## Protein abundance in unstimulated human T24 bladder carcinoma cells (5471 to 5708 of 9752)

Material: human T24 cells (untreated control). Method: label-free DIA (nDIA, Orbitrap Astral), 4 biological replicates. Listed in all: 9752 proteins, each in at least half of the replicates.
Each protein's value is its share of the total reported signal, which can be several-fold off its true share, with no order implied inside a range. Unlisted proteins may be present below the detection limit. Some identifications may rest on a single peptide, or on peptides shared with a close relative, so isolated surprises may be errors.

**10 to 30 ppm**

| Gene | Description |
| --- | --- |
| ABCD1 | ATP-binding cassette sub-family D member 1 |
| ACSL6 | Long-chain-fatty-acid--CoA ligase 6 |
| ADAM29 | Disintegrin and metalloproteinase domain-containing protein 29 |
| ADARB1 | Double-stranded RNA-specific editase 1 |
| AHDC1 | Transcription factor Gibbin |
| AHR | Aryl hydrocarbon receptor |
| AKAP10 | A-kinase anchor protein 10, mitochondrial |
| AKAP8L | A-kinase anchor protein 8-like |
| ALG10 | Dol-P-Glc:Glc(2)Man(9)GlcNAc(2)-PP-Dol alpha-1,2-glucosyltransferase |
| ALG11 | GDP-Man:Man(3)GlcNAc(2)-PP-Dol alpha-1,2-mannosyltransferase |
| ALG12 | Dol-P-Man:Man(7)GlcNAc(2)-PP-Dol alpha-1,6-mannosyltransferase |
| ALG13 | UDP-N-acetylglucosamine transferase subunit ALG13 |
| AMZ2 | Archaemetzincin-2 |
| ANAPC10 | Anaphase-promoting complex subunit 10 |
| ANK2 | Ankyrin-2 |
| ANKRD13A | Ankyrin repeat domain-containing protein 13A |
| AP4M1 | AP-4 complex subunit mu-1 |
| ARHGEF17 | Rho guanine nucleotide exchange factor 17 |
| ARMCX1 | Armadillo repeat-containing X-linked protein 1 |
| ARMCX2 | Armadillo repeat-containing X-linked protein 2 |
| ARSA | Arylsulfatase A |
| ATG2B | Autophagy-related protein 2 homolog B |
| ATP9A | Probable phospholipid-transporting ATPase IIA |
| BAZ2A | Bromodomain adjacent to zinc finger domain protein 2A |
| BPGM | Bisphosphoglycerate mutase |
| BRD9 | Bromodomain-containing protein 9 |
| CAB39L | Calcium-binding protein 39-like |
| CACNA2D1 | Voltage-dependent calcium channel subunit alpha-2/delta-1 |
| CARS2 | Probable cysteine--tRNA ligase, mitochondrial |
| CASP2 | Caspase-2 |
| CBX4 | E3 SUMO-protein ligase CBX4 |
| CCDC117 | Coiled-coil domain-containing protein 117 |
| CCDC88A | Girdin |
| CCM2 | Cerebral cavernous malformations 2 protein |
| CCNC | Cyclin-C |
| CCNYL1 | Cyclin-Y-like protein 1 |
| CD81 | CD81 antigen |
| CDC25C | M-phase inducer phosphatase 3 |
| CDC45 | Cell division control protein 45 homolog |
| CDKN2AIPNL | CDKN2AIP N-terminal-like protein |
| CENPL | Centromere protein L |
| CGN | Cingulin |
| CHPF2 | Chondroitin sulfate glucuronyltransferase |
| CLCN2 | Chloride channel protein 2 |
| CLEC16A | Protein CLEC16A |
| CMTM6 | CKLF-like MARVEL transmembrane domain-containing protein 6 |
| CNNM3 | Metal transporter CNNM3 |
| CNOT4 | CCR4-NOT transcription complex subunit 4 |
| COL18A1 | Collagen alpha-1(XVIII) chain |
| COL4A2 | Collagen alpha-2(IV) chain |
| CRIPT | Cysteine-rich PDZ-binding protein |
| CRTC1 | CREB-regulated transcription coactivator 1 |
| CTDNEP1 | CTD nuclear envelope phosphatase 1 |
| CTSK | Cathepsin K |
| CXXC1 | CXXC-type zinc finger protein 1 |
| DDX28 | Probable ATP-dependent RNA helicase DDX28 |
| DEF6 | Differentially expressed in FDCP 6 homolog |
| DHX34 | Probable ATP-dependent RNA helicase DHX34 |
| DNAJB2 | DnaJ homolog subfamily B member 2 |
| DNAJC16 | DnaJ homolog subfamily C member 16 |
| DOCK4 | Dedicator of cytokinesis protein 4 |
| DOLK | Dolichol kinase |
| DSCC1 | Sister chromatid cohesion protein DCC1 |
| DTNBP1 | Dysbindin |
| EHMT2 | Histone-lysine N-methyltransferase EHMT2 |
| ELL | RNA polymerase II elongation factor ELL |
| ENG | Endoglin |
| EP300 | Histone acetyltransferase p300 |
| EPHB2 | Ephrin type-B receptor 2 |
| ERCC1 | DNA excision repair protein ERCC-1 |
| ERVK3-1 | Endogenous retrovirus group K3 member 1 |
| FAM111A | Serine protease FAM111A |
| FAM120B | Constitutive coactivator of peroxisome proliferator-activated receptor gamma |
| FANCA | Fanconi anemia group A protein |
| FAT1 | Protocadherin Fat 1 |
| FBN1 | Fibrillin-1 |
| FBXO3 | F-box only protein 3 |
| FLI1 | Friend leukemia integration 1 transcription factor |
| FYCO1 | FYVE and coiled-coil domain-containing protein 1 |
| GGA3 | ADP-ribosylation factor-binding protein GGA3 |
| GGPS1 | Geranylgeranyl pyrophosphate synthase |
| GMNN | Geminin |
| HAUS5 | HAUS augmin-like complex subunit 5 |
| HDDC3 | Guanosine-3',5'-bis(diphosphate) 3'-pyrophosphohydrolase MESH1 |
| HELZ | Probable helicase with zinc finger domain |
| HPS3 | BLOC-2 complex member HPS3 |
| HYCC1 | Hyccin |
| IBA57 | Iron-sulfur cluster assembly factor IBA57, mitochondrial |
| IREB2 | Iron-responsive element-binding protein 2 |
| JAK1 | Tyrosine-protein kinase JAK1 |
| KDM3A | Lysine-specific demethylase 3A |
| KDM4F | Probable lysine-specific demethylase 4F |
| KDM5D | Lysine-specific demethylase 5D |
| KIF20B | Kinesin-like protein KIF20B |
| KIF7 | Kinesin-like protein KIF7 |
| KMT2B | Histone-lysine N-methyltransferase 2B |
| LATS1 | Serine/threonine-protein kinase LATS1 |
| LENG8 | Leukocyte receptor cluster member 8 |
| LIMD2 | LIM domain-containing protein 2 |
| LPCAT2 | Lysophosphatidylcholine acyltransferase 2 |
| LPGAT1 | Acyl-CoA:lysophosphatidylglycerol acyltransferase 1 |
| LRCH2 | Leucine-rich repeat and calponin homology domain-containing protein 2 |
| LRIF1 | Ligand-dependent nuclear receptor-interacting factor 1 |
| LRRC8E | Volume-regulated anion channel subunit LRRC8E |
| LTBP2 | Latent-transforming growth factor beta-binding protein 2 |
| MADD | MAP kinase-activating death domain protein |
| MANBA | Beta-mannosidase |
| MAP1LC3A | Microtubule-associated protein 1 light chain 3 alpha |
| MAP2 | Microtubule-associated protein 2 |
| MAPDA | N6-Methyl-AMP deaminase |
| MED19 | Mediator of RNA polymerase II transcription subunit 19 |
| MED27 | Mediator of RNA polymerase II transcription subunit 27 |
| MGRN1 | E3 ubiquitin-protein ligase MGRN1 |
| MIOS | GATOR2 complex protein MIOS |
| MLLT1 | Protein ENL |
| MRPL55 | Large ribosomal subunit protein mL55 |
| MSRA | Mitochondrial peptide methionine sulfoxide reductase |
| MSRB3 | Methionine-R-sulfoxide reductase B3 |
| MT-ATP8 | ATP synthase F(0) complex subunit 8 |
| MT-CYB | Cytochrome b |
| MTERF4 | Transcription termination factor 4, mitochondrial |
| MTIF2 | Translation initiation factor IF-2, mitochondrial |
| NAA16 | N-alpha-acetyltransferase 16, NatA auxiliary subunit |
| NAB1 | NGFI-A-binding protein 1 |
| NBEAL1 | Neurobeachin-like protein 1 |
| NEGR1 | Neuronal growth regulator 1 |
| NKAP | NF-kappa-B-activating protein |
| NLRX1 | NLR family member X1 |
| NOA1 | Nitric oxide-associated protein 1 |
| NOTCH1 | Neurogenic locus notch homolog protein 1 |
| NPC1L1 | NPC1-like intracellular cholesterol transporter 1 |
| NQO2 | Ribosyldihydronicotinamide dehydrogenase [quinone] |
| NR3C2 | Mineralocorticoid receptor |
| NR4A3 | Nuclear receptor subfamily 4 group A member 3 |
| NSD3 | Histone-lysine N-methyltransferase NSD3 |
| NSL1 | Kinetochore-associated protein NSL1 homolog |
| NUDT15 | Nucleotide triphosphate diphosphatase NUDT15 |
| NUP210 | Nuclear pore membrane glycoprotein 210 |
| OMA1 | Metalloendopeptidase OMA1, mitochondrial |
| OSBPL1A | Oxysterol-binding protein-related protein 1 |
| OTUD7B | OTU domain-containing protein 7B |
| PANK1 | Pantothenate kinase 1 |
| PANK3 | Pantothenate kinase 3 |
| PARP10 | Protein mono-ADP-ribosyltransferase PARP10 |
| PARS2 | Probable proline--tRNA ligase, mitochondrial |
| PARVB | Beta-parvin |
| PDCD2 | Programmed cell death protein 2 |
| PDPK1 | 3-phosphoinositide-dependent protein kinase 1 |
| PEAK1 | Inactive tyrosine-protein kinase PEAK1 |
| PET100 | Protein PET100 homolog, mitochondrial |
| PEX1 | Peroxisomal ATPase PEX1 |
| PHKB | Phosphorylase b kinase regulatory subunit beta |
| PI4KB | Phosphatidylinositol 4-kinase beta |
| PKNOX2 | Homeobox protein PKNOX2 |
| PLCB1 | 1-phosphatidylinositol 4,5-bisphosphate phosphodiesterase beta-1 |
| PLEK2 | Pleckstrin-2 |
| PLEKHF1 | Pleckstrin homology domain-containing family F member 1 |
| PLGRKT | Plasminogen receptor (KT) |
| PMP2 | Myelin P2 protein |
| PMS1 | PMS1 protein homolog 1 |
| POLR3K | DNA-directed RNA polymerase III subunit RPC10 |
| POLRMT | DNA-directed RNA polymerase, mitochondrial |
| POMGNT1 | Protein O-linked-mannose beta-1,2-N-acetylglucosaminyltransferase 1 |
| PROSER2 | Proline and serine-rich protein 2 |
| PTPRG | Receptor-type tyrosine-protein phosphatase gamma |
| RAB24 | Ras-related protein Rab-24 |
| RAC3 | Ras-related C3 botulinum toxin substrate 3 |
| RAD18 | E3 ubiquitin-protein ligase RAD18 |
| RALBP1 | RalA-binding protein 1 |
| RALGPS2 | Ras-specific guanine nucleotide-releasing factor RalGPS2 |
| RASA2 | Ras GTPase-activating protein 2 |
| RCCD1 | RCC1 domain-containing protein 1 |
| RERE | Arginine-glutamic acid dipeptide repeats protein |
| RFX5 | DNA-binding protein RFX5 |
| RHOF | Rho-related GTP-binding protein RhoF |
| RMI2 | RecQ-mediated genome instability protein 2 |
| RNF220 | E3 ubiquitin-protein ligase RNF220 |
| RPAP1 | RNA polymerase II-associated protein 1 |
| RRAGC | Ras-related GTP-binding protein C |
| RRP36 | Ribosomal RNA processing protein 36 homolog |
| SARM1 | NAD(+) hydrolase SARM1 |
| SDR39U1 | Epimerase family protein SDR39U1 |
| SETDB1 | Histone-lysine N-methyltransferase SETDB1 |
| SLC16A7 | Monocarboxylate transporter 2 |
| SLC25A15 | Mitochondrial ornithine transporter 1 |
| SLC25A29 | Mitochondrial basic amino acids transporter |
| SLC35F2 | Solute carrier family 35 member F2 |
| SLC52A2 | Solute carrier family 52, riboflavin transporter, member 2 |
| SMG6 | Telomerase-binding protein EST1A |
| SMIM12 | Small integral membrane protein 12 |
| SPATA20 | Spermatogenesis-associated protein 20 |
| SPECC1 | Cytospin-B |
| SPNS1 | Protein spinster homolog 1 |
| SRGAP1 | SLIT-ROBO Rho GTPase-activating protein 1 |
| STK11IP | Serine/threonine-protein kinase 11-interacting protein |
| STK38L | Serine/threonine-protein kinase 38-like |
| SYNPO | Synaptopodin |
| TAF9B | Transcription initiation factor TFIID subunit 9B |
| TARBP2 | RISC-loading complex subunit TARBP2 |
| TBC1D22B | TBC1 domain family member 22B |
| TBCEL | Tubulin-specific chaperone cofactor E-like protein |
| TGFB2 | Transforming growth factor beta-2 proprotein |
| TK2 | Thymidine kinase 2, mitochondrial |
| TM2D1 | TM2 domain-containing protein 1 |
| TMEM192 | Transmembrane protein 192 |
| TMLHE | Trimethyllysine dioxygenase, mitochondrial |
| TMPPE | Transmembrane protein with metallophosphoesterase domain |
| TNFRSF10B | Tumor necrosis factor receptor superfamily member 10B |
| TNFRSF12A | Tumor necrosis factor receptor superfamily member 12A |
| TSPYL1 | Testis-specific Y-encoded-like protein 1 |
| TTC13 | Tetratricopeptide repeat protein 13 |
| TTC17 | Tetratricopeptide repeat protein 17 |
| TTC5 | Tetratricopeptide repeat protein 5 |
| TUSC2 | Tumor suppressor candidate 2 |
| TUT7 | Terminal uridylyltransferase 7 |
| TYW5 | tRNA wybutosine-synthesizing protein 5 |
| UBE2J1 | Ubiquitin-conjugating enzyme E2 J1 |
| UBE2Q1 | Ubiquitin-conjugating enzyme E2 Q1 |
| UHRF2 | E3 ubiquitin-protein ligase UHRF2 |
| ULBP2 | UL16-binding protein 2 |
| USF1 | Upstream stimulatory factor 1 |
| UVRAG | UV radiation resistance-associated gene protein |
| VAMP5 | Vesicle-associated membrane protein 5 |
| VANGL1 | Vang-like protein 1 |
| VPS8 | Vacuolar protein sorting-associated protein 8 homolog |
| WDR35 | WD repeat-containing protein 35 |
| WDR45 | WD repeat domain phosphoinositide-interacting protein 4 |
| WDR54 | WD repeat-containing protein 54 |
| WDR73 | Integrator complex assembly factor WDR73 |
| XPA | DNA repair protein complementing XP-A cells |
| ZBTB8OS | Protein archease |
| ZFAND1 | AN1-type zinc finger protein 1 |
| ZFC3H1 | Zinc finger C3H1 domain-containing protein |
| ZNF318 | Zinc finger protein 318 |
| ZNF384 | Zinc finger protein 384 |
| ZNF629 | Zinc finger protein 629 |
| ZNF668 | Zinc finger protein 668 |
| ZYG11B | Protein zyg-11 homolog B |